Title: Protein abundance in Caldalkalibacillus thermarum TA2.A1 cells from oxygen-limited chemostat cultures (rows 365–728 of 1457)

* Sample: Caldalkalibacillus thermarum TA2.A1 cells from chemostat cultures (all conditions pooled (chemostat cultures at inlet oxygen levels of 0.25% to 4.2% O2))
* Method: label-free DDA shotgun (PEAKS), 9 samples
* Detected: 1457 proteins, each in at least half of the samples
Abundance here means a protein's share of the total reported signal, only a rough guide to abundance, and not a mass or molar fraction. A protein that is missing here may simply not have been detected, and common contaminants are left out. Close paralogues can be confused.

Rank	Gene or accession	Protein	Abundance (%)	Found in
365	QZT34307.1	DNA gyrase subunit A	0.047	9/9
366	QZT32707.1	GTP cyclohydrolase I FolE	0.047	9/9
367	QZT34845.1	D-2-hydroxyacid dehydrogenase	0.046	9/9
368	QZT34425.1	50S ribosomal protein L22	0.046	9/9
369	QZT32776.1	aspartate carbamoyltransferase catalytic subunit	0.046	9/9
370	QZT34877.1	NADPH dehydrogenase NamA	0.046	9/9
371	QZT33746.1	metal ABC transporter substrate-binding protein	0.046	9/9
372	QZT33462.1	IreB family regulatory phosphoprotein	0.046	9/9
373	QZT32728.1	YpiF family protein	0.046	9/9
374	QZT32681.1	tryptophan--tRNA ligase	0.045	9/9
375	QZT35101.1	class I SAM-dependent methyltransferase	0.045	9/9
376	QZT32482.1	DoxX family protein	0.045	9/9
377	QZT33352.1	cyclase family protein	0.045	9/9
378	QZT32943.1	tRNA (N6-isopentenyl adenosine(37)-C2)-methylthiotransferase MiaB	0.045	9/9
379	QZT34410.1	50S ribosomal protein L10	0.045	9/9
380	QZT33365.1	glycine--tRNA ligase subunit beta	0.045	9/9
381	QZT34681.1	glutamate synthase large subunit	0.044	9/9
382	QZT34431.1	50S ribosomal protein L24	0.044	9/9
383	QZT32994.1	UMP kinase	0.044	9/9
384	QZT33470.1	AAA family ATPase	0.044	9/9
385	QZT34345.1	septation regulator SpoVG	0.044	9/9
386	QZT33477.1	adenine phosphoribosyltransferase	0.043	9/9
387	QZT34063.1	DUF86 domain-containing protein	0.043	9/9
388	QZT35340.1	acetyl-CoA carboxylase carboxyl transferase subunit alpha	0.043	9/9
389	QZT35218.1	preprotein translocase subunit SecA	0.043	9/9
390	QZT34436.1	50S ribosomal protein L18	0.043	9/9
391	QZT32981.1	30S ribosome-binding factor RbfA	0.043	9/9
392	QZT34615.1	phosphoribosylformylglycinamidine synthase subunit PurQ	0.042	9/9
393	QZT32977.1	30S ribosomal protein S15	0.042	9/9
394	QZT35419.1	ribonuclease Y	0.042	9/9
395	QZT34159.1	NADH-quinone oxidoreductase subunit NuoI	0.042	9/9
396	QZT34238.1	AMP-binding protein	0.042	9/9
397	QZT35472.1	nucleotide exchange factor GrpE	0.041	9/9
398	QZT34084.1	SEC-C domain-containing protein	0.041	9/9
399	QZT32985.1	transcription termination factor NusA	0.041	9/9
400	QZT34169.1	F0F1 ATP synthase subunit delta	0.041	9/9
401	QZT32655.1	bifunctional methylenetetrahydrofolate dehydrogenase/methenyltetrahydrofolate cyclohydrolase FolD	0.041	9/9
402	QZT34078.1	glycoside hydrolase family 32 protein	0.041	9/9
403	QZT34193.1	UDP-N-acetylglucosamine 1-carboxyvinyltransferase	0.041	9/9
404	QZT33824.1	ABC transporter substrate-binding protein	0.041	9/9
405	QZT34444.1	translation initiation factor IF-1	0.041	9/9
406	QZT33393.1	deoxyribose-phosphate aldolase	0.04	9/9
407	QZT34971.1	ketol-acid reductoisomerase	0.04	9/9
408	QZT33508.1	septum site-determining protein MinD	0.04	9/9
409	QZT32788.1	carboxypeptidase M32	0.04	9/9
410	QZT35346.1	translation initiation factor IF-3	0.039	9/9
411	QZT35322.1	CoA-binding protein	0.039	9/9
412	QZT34984.1	M42 family metallopeptidase	0.039	9/9
413	QZT35341.1	6-phosphofructokinase	0.039	9/9
414	QZT34415.1	50S ribosomal protein L7ae-like protein	0.039	9/9
415	QZT32807.1	DAK2 domain-containing protein	0.039	9/9
416	QZT33011.1	response regulator	0.039	9/9
417	QZT34398.1	serine O-acetyltransferase	0.038	9/9
418	QZT32849.1	dihydroxy-acid dehydratase	0.038	9/9
419	QZT34181.1	ribose 5-phosphate isomerase B	0.038	9/9
420	QZT33747.1	FAD-dependent thymidylate synthase	0.038	9/9
421	QZT34446.1	30S ribosomal protein S13	0.038	9/9
422	QZT33808.1	proline dehydrogenase	0.038	9/9
423	QZT35266.1	TatD family hydrolase	0.037	9/9
424	QZT34180.1	TIGR01440 family protein	0.037	9/9
425	QZT32794.1	DUF370 domain-containing protein	0.037	9/9
426	QZT32538.1	penicillin-binding protein 1A	0.037	9/9
427	QZT34439.1	50S ribosomal protein L15	0.036	9/9
428	QZT32708.1	trp RNA-binding attenuation protein MtrB	0.036	9/9
429	QZT33468.1	cysteine desulfurase	0.036	9/9
430	QZT34188.1	50S ribosomal protein L31	0.035	9/9
431	QZT35160.1	AAA family ATPase	0.035	9/9
432	QZT33338.1	redoxin domain-containing protein	0.035	9/9
433	QZT34991.1	phenylalanine--tRNA ligase subunit alpha	0.035	9/9
434	QZT32779.1	carbamoyl-phosphate synthase large subunit	0.035	9/9
435	QZT33200.1	iron-sulfur cluster repair di-iron protein	0.035	9/9
436	QZT32670.1	phosphate butyryltransferase	0.035	9/9
437	QZT33913.1	YpdA family putative bacillithiol disulfide reductase	0.034	9/9
438	QZT32790.1	nicotinate phosphoribosyltransferase	0.034	9/9
439	QZT33197.1	N-acetyltransferase	0.034	9/9
440	QZT33095.1	DivIVA domain-containing protein	0.034	9/9
441	QZT33538.1	endopeptidase La	0.034	9/9
442	QZT32965.1	insulinase family protein	0.034	9/9
443	QZT34250.1	trypsin-like peptidase domain-containing protein	0.034	9/9
444	QZT32822.1	30S ribosomal protein S16	0.034	9/9
445	QZT34935.1	hypothetical protein HUR95_06740	0.033	8/9
446	QZT34416.1	30S ribosomal protein S12	0.033	9/9
447	QZT34427.1	50S ribosomal protein L16	0.033	9/9
448	QZT33027.1	ATP-dependent protease ATPase subunit HslU	0.033	9/9
449	QZT33737.1	TIGR01457 family HAD-type hydrolase	0.033	9/9
450	QZT34910.1	CBS domain-containing protein	0.032	9/9
451	QZT34384.1	carboxylating nicotinate-nucleotide diphosphorylase	0.032	9/9
452	QZT33182.1	deoxyribonuclease IV	0.032	9/9
453	QZT34494.1	glutamine--fructose-6-phosphate transaminase (isomerizing)	0.032	9/9
454	QZT32815.1	acyl carrier protein	0.032	9/9
455	QZT34420.1	50S ribosomal protein L3	0.032	9/9
456	QZT35441.1	inositol monophosphatase family protein	0.032	9/9
457	QZT34647.1	NAD(P)H-hydrate dehydratase	0.032	9/9
458	QZT33318.1	MoaD/ThiS family protein	0.032	9/9
459	QZT35159.1	exonuclease SbcCD subunit D	0.031	9/9
460	QZT34543.1	kinase-associated lipoprotein B	0.031	9/9
461	QZT34397.1	2-C-methyl-D-erythritol 2 4-cyclodiphosphate synthase	0.031	9/9
462	QZT33284.1	protease HtpX	0.031	9/9
463	QZT32662.1	DNA repair protein RecN	0.031	9/9
464	QZT34639.1	NAD-dependent DNA ligase LigA	0.031	9/9
465	QZT34941.1	acetyl-CoA carboxylase carboxyltransferase subunit beta	0.031	9/9
466	QZT35345.1	branched-chain-amino-acid transaminase	0.03	9/9
467	QZT32741.1	pantoate--beta-alanine ligase	0.03	9/9
468	QZT35094.1	Xaa-Pro peptidase family protein	0.03	9/9
469	QZT34196.1	CTP synthase	0.03	9/9
470	QZT34170.1	F0F1 ATP synthase subunit B	0.03	9/9
471	QZT34888.1	2-oxoglutarate dehydrogenase E1 component	0.03	9/9
472	QZT32733.1	zinc metallopeptidase	0.03	8/9
473	QZT34302.1	DNA topoisomerase (ATP-hydrolyzing) subunit B	0.03	9/9
474	QZT34027.1	response regulator transcription factor	0.03	9/9
475	QZT34311.1	D-alanyl-D-alanine carboxypeptidase	0.03	9/9
476	QZT33142.1	cytochrome c biogenesis protein CcsA	0.029	9/9
477	QZT34187.1	peptide chain release factor 1	0.029	9/9
478	QZT32950.1	glycine C-acetyltransferase	0.029	9/9
479	QZT33526.1	bifunctional folylpolyglutamate synthase/dihydrofolate synthase	0.029	9/9
480	QZT34062.1	nucleotidyltransferase domain-containing protein	0.029	9/9
481	QZT35451.1	hydroxyethylthiazole kinase	0.028	9/9
482	QZT34687.1	TIGR01777 family oxidoreductase	0.028	9/9
483	QZT32540.1	alpha/beta hydrolase	0.028	9/9
484	QZT34438.1	50S ribosomal protein L30	0.028	9/9
485	QZT34614.1	phosphoribosylformylglycinamidine synthase subunit PurS	0.028	9/9
486	QZT34544.1	aldo/keto reductase	0.028	9/9
487	QZT34346.1	bifunctional UDP-N-acetylglucosamine diphosphorylase/glucosamine-1-phosphate N-acetyltransferase GlmU	0.028	9/9
488	QZT33744.1	metal ABC transporter ATP-binding protein	0.028	9/9
489	QZT34453.1	50S ribosomal protein L13	0.028	9/9
490	QZT33541.1	ATP-dependent Clp endopeptidase proteolytic subunit ClpP	0.027	9/9
491	QZT34618.1	phosphoribosylglycinamide formyltransferase	0.027	9/9
492	QZT33460.1	DUF1292 domain-containing protein	0.027	9/9
493	QZT34617.1	phosphoribosylformylglycinamidine cyclo-ligase	0.027	9/9
494	QZT33312.1	5-formyltetrahydrofolate cyclo-ligase	0.027	9/9
495	QZT34442.1	type I methionyl aminopeptidase	0.026	9/9
496	QZT35484.1	ribonuclease PH	0.026	9/9
497	QZT34366.1	hypoxanthine phosphoribosyltransferase	0.026	9/9
498	QZT32964.1	insulinase family protein	0.026	9/9
499	QZT32932.1	iron-sulfur cluster insertion protein ErpA	0.026	9/9
500	QZT34430.1	50S ribosomal protein L14	0.026	9/9
501	QZT33487.1	tRNA guanosine(34) transglycosylase Tgt	0.026	9/9
502	QZT35114.1	oligoendopeptidase F	0.026	9/9
503	QZT34300.1	S4 domain-containing protein YaaA	0.026	9/9
504	QZT34183.1	low molecular weight protein arginine phosphatase	0.026	9/9
505	QZT35194.1	DUF4352 domain-containing protein	0.026	9/9
506	QZT34646.1	cobalamin-binding protein	0.026	9/9
507	QZT33650.1	hypothetical protein HUR95_15695	0.026	9/9
508	QZT33189.1	DUF1885 family protein	0.025	9/9
509	QZT34912.1	SDR family oxidoreductase	0.025	9/9
510	QZT32819.1	signal recognition particle-docking protein FtsY	0.025	9/9
511	QZT32826.1	50S ribosomal protein L19	0.025	9/9
512	QZT33773.1	dihydrodipicolinate synthase family protein	0.025	9/9
513	QZT35290.1	redox-sensing transcriptional repressor Rex	0.025	9/9
514	QZT34405.1	50S ribosomal protein L33	0.025	9/9
515	QZT34191.1	transcription termination factor Rho	0.025	9/9
516	QZT33761.1	U32 family peptidase	0.025	9/9
517	QZT34375.1	dihydropteroate synthase	0.025	9/9
518	QZT34862.1	ABC transporter ATP-binding protein	0.025	9/9
519	QZT34422.1	50S ribosomal protein L23	0.025	9/9
520	QZT34829.1	YciI family protein	0.025	9/9
521	QZT34245.1	carbon-nitrogen hydrolase family protein	0.024	9/9
522	QZT33612.1	substrate-binding domain-containing protein	0.024	9/9
523	QZT32867.1	PTS glucose transporter subunit IIA	0.024	9/9
524	QZT34244.1	GNAT family N-acetyltransferase	0.024	9/9
525	QZT35069.1	septation ring formation regulator EzrA	0.024	9/9
526	QZT35053.1	MBL fold metallo-hydrolase	0.024	9/9
527	QZT32519.1	fumarylacetoacetate hydrolase family protein	0.024	9/9
528	QZT34184.1	threonylcarbamoyl-AMP synthase	0.024	9/9
529	QZT33473.1	histidine--tRNA ligase	0.024	9/9
530	QZT35262.1	aminotransferase class V-fold PLP-dependent enzyme	0.024	9/9
531	QZT33902.1	excinuclease ABC subunit UvrA	0.023	9/9
532	QZT34104.1	Zn-dependent hydrolase	0.023	9/9
533	QZT35126.1	GNAT family N-acetyltransferase	0.023	9/9
534	QZT33370.1	cytidine deaminase	0.023	9/9
535	QZT34288.1	nucleoid occlusion protein	0.023	9/9
536	QZT34289.1	16S rRNA (guanine(527)-N(7))-methyltransferase RsmG	0.023	9/9
537	QZT34182.1	methyl-accepting chemotaxis protein	0.023	9/9
538	QZT33289.1	metallophosphoesterase	0.022	9/9
539	QZT33093.1	FbpB family small basic protein	0.022	9/9
540	QZT35343.1	hypothetical protein HUR95_06915	0.022	9/9
541	QZT34885.1	metal-sensitive transcriptional regulator	0.022	9/9
542	QZT33822.1	Uma2 family endonuclease	0.022	9/9
543	QZT32761.1	malate synthase A	0.022	9/9
544	QZT33314.1	GTP 3' 8-cyclase MoaA	0.021	9/9
545	QZT34712.1	hypothetical protein HUR95_05240	0.021	9/9
546	QZT32599.1	phosphoglycerate dehydrogenase	0.021	9/9
547	QZT33359.1	class I SAM-dependent methyltransferase	0.021	9/9
548	QZT34684.1	iron-sulfur cluster-binding protein	0.021	9/9
549	QZT35400.1	L-serine ammonia-lyase iron-sulfur-dependent subunit alpha	0.021	9/9
550	QZT34175.1	thioredoxin family protein	0.021	9/9
551	QZT32605.1	nitroreductase	0.021	9/9
552	QZT32736.1	methylglyoxal synthase	0.021	9/9
553	QZT32806.1	Asp23/Gls24 family envelope stress response protein	0.021	9/9
554	QZT33195.1	hypothetical protein HUR95_12935	0.021	9/9
555	QZT35230.1	metallophosphatase family protein	0.021	9/9
556	QZT34554.1	type II toxin-antitoxin system PemK/MazF family toxin	0.02	9/9
557	QZT33364.1	TIM barrel protein	0.02	9/9
558	QZT33533.1	uroporphyrinogen-III synthase	0.02	9/9
559	QZT34341.1	Veg family protein	0.02	9/9
560	QZT34097.1	CoA-acylating methylmalonate-semialdehyde dehydrogenase	0.02	9/9
561	QZT32548.1	metalloregulator ArsR/SmtB family transcription factor	0.02	9/9
562	QZT35003.1	gamma carbonic anhydrase family protein	0.02	9/9
563	QZT32531.1	MBL fold metallo-hydrolase	0.02	9/9
564	QZT33366.1	glycine--tRNA ligase subunit alpha	0.02	9/9
565	QZT34201.1	acetyl-CoA C-acetyltransferase	0.02	9/9
566	QZT34261.1	50S ribosomal protein L9	0.02	9/9
567	QZT32682.1	sulfurtransferase	0.02	9/9
568	QZT33155.1	diaminopimelate decarboxylase	0.02	9/9
569	QZT32961.1	DUF3388 domain-containing protein	0.02	9/9
570	QZT32823.1	KH domain-containing protein	0.02	9/9
571	QZT34202.1	4Fe-4S dicluster domain-containing protein	0.02	9/9
572	QZT35216.1	FixH family protein	0.02	9/9
573	QZT34754.1	type I-B CRISPR-associated protein Cas5b	0.02	9/9
574	QZT32730.1	cytochrome b6	0.019	9/9
575	QZT35027.1	heavy metal translocating P-type ATPase	0.019	9/9
576	QZT32956.1	TIGR00282 family metallophosphoesterase	0.019	9/9
577	QZT34291.1	tRNA uridine-5-carboxymethylaminomethyl(34) synthesis GTPase MnmE	0.019	9/9
578	QZT33796.1	cob(I)yrinic acid a c-diamide adenosyltransferase	0.019	9/9
579	QZT32923.1	transcriptional repressor LexA	0.019	9/9
580	QZT33132.1	50S ribosomal protein L32	0.019	9/9
581	QZT32821.1	signal recognition particle protein	0.019	9/9
582	QZT34449.1	50S ribosomal protein L17	0.019	9/9
583	QZT32800.1	methionyl-tRNA formyltransferase	0.019	9/9
584	QZT35470.1	helix-turn-helix transcriptional regulator	0.019	9/9
585	QZT35057.1	bifunctional 3-deoxy-7-phosphoheptulonate synthase/chorismate mutase	0.019	9/9
586	QZT33310.1	molybdenum cofactor biosynthesis protein MoaE	0.018	9/9
587	QZT34283.1	redox-regulated ATPase YchF	0.018	9/9
588	QZT33402.1	translation elongation factor 4	0.018	9/9
589	QZT34740.1	type I-B CRISPR-associated protein Cas8b1/Cst1	0.018	9/9
590	QZT35479.1	preprotein translocase subunit YajC	0.018	9/9
591	QZT33272.1	6-carboxytetrahydropterin synthase	0.018	9/9
592	QZT34518.1	DEAD/DEAH box helicase	0.017	9/9
593	QZT35455.1	hypothetical protein HUR95_13380	0.017	9/9
594	QZT33029.1	FADH(2)-oxidizing methylenetetrahydrofolate--tRNA-(uracil(54)-C(5))-methyltransferase TrmFO	0.017	9/9
595	QZT34022.1	hypothetical protein HUR95_00860	0.017	8/9
596	QZT33481.1	protein translocase subunit SecD	0.017	9/9
597	QZT35383.1	polyprenyl synthetase family protein	0.017	9/9
598	QZT34445.1	50S ribosomal protein L36	0.017	9/9
599	QZT32866.1	phosphoenolpyruvate--protein phosphotransferase	0.017	9/9
600	QZT34255.1	response regulator transcription factor	0.017	9/9
601	QZT34982.1	extracellular solute-binding protein	0.017	9/9
602	QZT35463.1	arsenate reductase (thioredoxin)	0.017	9/9
603	QZT34032.1	YigZ family protein	0.016	9/9
604	QZT34020.1	tetratricopeptide repeat protein	0.016	8/9
605	QZT33415.1	ribosome silencing factor	0.016	9/9
606	QZT35176.1	glutathione peroxidase	0.016	9/9
607	QZT32539.1	selenocysteine-specific translation elongation factor	0.016	9/9
608	QZT34388.1	UvrB/UvrC motif-containing protein	0.016	9/9
609	QZT32589.1	DUF1444 domain-containing protein	0.015	9/9
610	QZT35172.1	metal-sensitive transcriptional regulator	0.015	9/9
611	QZT33169.1	transcriptional repressor	0.015	9/9
612	QZT33339.1	redoxin domain-containing protein	0.015	9/9
613	QZT33290.1	DUF1128 domain-containing protein	0.015	9/9
614	QZT32812.1	ketoacyl-ACP synthase III	0.015	9/9
615	QZT33817.1	alpha-glucosidase	0.015	9/9
616	QZT32924.1	MerR family transcriptional regulator	0.015	9/9
617	QZT35453.1	YlaN family protein	0.015	9/9
618	QZT33309.1	molybdopterin converting factor subunit 1	0.015	9/9
619	QZT35293.1	amidophosphoribosyltransferase	0.014	9/9
620	QZT33153.1	bifunctional diaminohydroxyphosphoribosylaminopyrimidine deaminase/5-amino-6-(5-phosphoribosylamino)uracil reductase RibD	0.014	9/9
621	QZT33123.1	bacillithiol biosynthesis cysteine-adding enzyme BshC	0.014	9/9
622	QZT32595.1	ABC-ATPase domain-containing protein	0.014	9/9
623	QZT32799.1	peptide deformylase	0.014	8/9
624	QZT34765.1	MBL fold metallo-hydrolase	0.014	9/9
625	QZT34638.1	DNA helicase PcrA	0.014	9/9
626	QZT34395.1	PIN/TRAM domain-containing protein	0.014	9/9
627	QZT35328.1	C40 family peptidase	0.014	9/9
628	QZT34924.1	glycine/betaine ABC transporter	0.014	9/9
629	QZT32653.1	transcription antitermination factor NusB	0.014	9/9
630	QZT33111.1	UDP-N-acetylmuramate dehydrogenase	0.014	9/9
631	QZT32778.1	carbamoyl phosphate synthase small subunit	0.014	9/9
632	QZT33287.1	glycerate kinase	0.014	9/9
633	QZT33283.1	radical SAM/CxCxxxxC motif protein YfkAB	0.014	9/9
634	QZT34351.1	transcription-repair coupling factor	0.014	9/9
635	QZT34333.1	DNA replication initiation control protein YabA	0.014	9/9
636	QZT34811.1	dUTP diphosphatase	0.014	9/9
637	QZT33662.1	hypothetical protein HUR95_15765	0.014	9/9
638	QZT32535.1	7-cyano-7-deazaguanine synthase QueC	0.013	9/9
639	QZT35002.1	phosphoenolpyruvate carboxykinase (ATP)	0.013	9/9
640	QZT33517.1	pilus assembly protein PilM	0.013	9/9
641	QZT34874.1	aldehyde dehydrogenase family protein	0.013	9/9
642	QZT34949.1	response regulator transcription factor	0.013	9/9
643	QZT32525.1	NAD-dependent deacylase	0.013	9/9
644	QZT34702.1	glycine/betaine/sarcosine/D-proline family reductase selenoprotein B	0.013	9/9
645	QZT34481.1	gamma carbonic anhydrase family protein	0.013	9/9
646	QZT34685.1	(Fe-S)-binding protein	0.013	9/9
647	QZT35171.1	WYL domain-containing protein	0.013	9/9
648	QZT35354.1	UDP-N-acetylmuramate--L-alanine ligase	0.013	9/9
649	QZT34200.1	3-hydroxybutyryl-CoA dehydrogenase	0.013	9/9
650	QZT32724.1	3-phosphoshikimate 1-carboxyvinyltransferase	0.013	9/9
651	QZT33687.1	DUF4241 domain-containing protein	0.013	9/9
652	QZT34863.1	dipeptide ABC transporter ATP-binding protein	0.013	9/9
653	QZT32811.1	phosphate acyltransferase PlsX	0.013	9/9
654	QZT32618.1	asparaginase	0.013	9/9
655	QZT34579.1	tRNA (adenosine(37)-N6)-threonylcarbamoyltransferase complex ATPase subunit type 1 TsaE	0.013	9/9
656	QZT32990.1	1-deoxy-D-xylulose-5-phosphate reductoisomerase	0.013	9/9
657	QZT34875.1	iron-containing alcohol dehydrogenase	0.013	9/9
658	QZT33063.1	hypothetical protein HUR95_12145	0.013	9/9
659	QZT34979.1	50S ribosomal protein L20	0.013	9/9
660	QZT32722.1	histidinol-phosphate transaminase	0.013	9/9
661	QZT33278.1	hypothetical protein HUR95_13430	0.013	9/9
662	QZT34287.1	AAA family ATPase	0.013	9/9
663	QZT34784.1	Na/Pi cotransporter family protein	0.013	9/9
664	QZT34344.1	pur operon repressor	0.012	9/9
665	QZT32805.1	50S ribosomal protein L28	0.012	9/9
666	QZT32796.1	DNA-directed RNA polymerase subunit omega	0.012	9/9
667	QZT34742.1	type I-B CRISPR-associated protein Cas5b	0.012	9/9
668	QZT34335.1	16S rRNA (cytidine(1402)-2'-O)-methyltransferase	0.012	9/9
669	QZT33154.1	peptidylprolyl isomerase	0.012	9/9
670	QZT34019.1	helix-turn-helix domain-containing protein	0.012	8/9
671	QZT34225.1	glucosamine-6-phosphate deaminase	0.012	9/9
672	QZT34656.1	DUF1002 domain-containing protein	0.012	9/9
673	QZT34237.1	N-6 DNA methylase	0.012	9/9
674	QZT35128.1	phosphatidylglycerophosphatase A	0.012	9/9
675	QZT33621.1	electron transfer flavoprotein subunit beta/FixA family protein	0.012	9/9
676	QZT34204.1	DEAD/DEAH box helicase	0.012	9/9
677	QZT33685.1	IS200/IS605 family transposase	0.012	9/9
678	QZT35300.1	gamma-type small acid-soluble spore protein	0.012	9/9
679	QZT35386.1	lipoyl(octanoyl) transferase LipB	0.012	9/9
680	QZT34714.1	ribonuclease HI	0.012	9/9
681	QZT33114.1	UDP-N-acetylmuramoyl-L-alanine--D-glutamate ligase	0.012	9/9
682	QZT34696.1	peroxide-responsive transcriptional repressor PerR	0.012	9/9
683	QZT34332.1	stage 0 sporulation family protein	0.011	9/9
684	QZT34092.1	ABC transporter ATP-binding protein	0.011	9/9
685	QZT32824.1	ribosome maturation factor RimM	0.011	8/9
686	QZT32949.1	cytochrome c oxidase subunit II	0.011	9/9
687	QZT33446.1	carbon-nitrogen family hydrolase	0.011	9/9
688	QZT34974.1	3-isopropylmalate dehydratase large subunit	0.011	9/9
689	QZT34510.1	arsenate reductase (thioredoxin)	0.011	9/9
690	QZT34978.1	50S ribosomal protein L35	0.011	9/9
691	QZT34396.1	2-C-methyl-D-erythritol 4-phosphate cytidylyltransferase	0.011	9/9
692	QZT32889.1	thiol peroxidase	0.011	9/9
693	QZT34440.1	preprotein translocase subunit SecY	0.011	9/9
694	QZT32587.1	L-seryl-tRNA(Sec) selenium transferase	0.011	9/9
695	QZT34118.1	aminotransferase class I/II-fold pyridoxal phosphate-dependent enzyme	0.011	9/9
696	QZT33362.1	RNA polymerase sigma factor RpoD	0.011	9/9
697	QZT33862.1	ribonuclease R	0.011	9/9
698	QZT34691.1	DUF402 domain-containing protein	0.011	9/9
699	QZT33394.1	NUDIX hydrolase	0.011	9/9
700	QZT35115.1	hypothetical protein HUR95_07830	0.011	9/9
701	QZT32871.1	macro domain-containing protein	0.011	9/9
702	QZT35302.1	hypothetical protein HUR95_05105	0.01	8/9
703	QZT32500.1	DUF1446 domain-containing protein	0.01	9/9
704	QZT34879.1	NAD(P)/FAD-dependent oxidoreductase	0.01	9/9
705	QZT33620.1	electron transfer flavoprotein subunit alpha/FixB family protein	0.01	9/9
706	QZT33377.1	hypothetical protein HUR95_14140	0.01	9/9
707	QZT33281.1	sulfur carrier protein ThiS	0.01	9/9
708	QZT34378.1	transcription elongation factor GreA	0.01	9/9
709	QZT34634.1	amidohydrolase family protein	0.01	9/9
710	QZT32970.1	aspartate kinase	0.01	9/9
711	QZT34844.1	M3 family oligoendopeptidase	0.01	9/9
712	QZT34298.1	chromosomal replication initiator protein DnaA	0.01	9/9
713	QZT33912.1	cell division ATP-binding protein FtsE	0.0099	9/9
714	QZT32623.1	(d)CMP kinase	0.0098	9/9
715	QZT35358.1	tRNA 4-thiouridine(8) synthase ThiI	0.0098	9/9
716	QZT35436.1	HAMP domain-containing protein	0.0097	9/9
717	QZT33397.1	50S ribosomal protein L11 methyltransferase	0.0096	9/9
718	QZT33649.1	hypothetical protein HUR95_15690	0.0095	9/9
719	QZT33911.1	permease-like cell division protein FtsX	0.0095	9/9
720	QZT34119.1	cysteine hydrolase	0.0094	9/9
721	QZT33643.1	metalloregulator ArsR/SmtB family transcription factor	0.0094	9/9
722	QZT35403.1	2-succinyl-5-enolpyruvyl-6-hydroxy-3-cyclohexene-1-carboxylic-acid synthase	0.0094	9/9
723	QZT34965.1	ABC transporter ATP-binding protein	0.0093	9/9
724	QZT33099.1	peptidoglycan editing factor PgeF	0.0093	9/9
725	QZT33003.1	chemotaxis protein CheA	0.0093	9/9
726	QZT35250.1	acyl-CoA dehydrogenase	0.0093	9/9
727	QZT32606.1	LLM class flavin-dependent oxidoreductase	0.0093	9/9
728	QZT34429.1	30S ribosomal protein S17	0.0092	9/9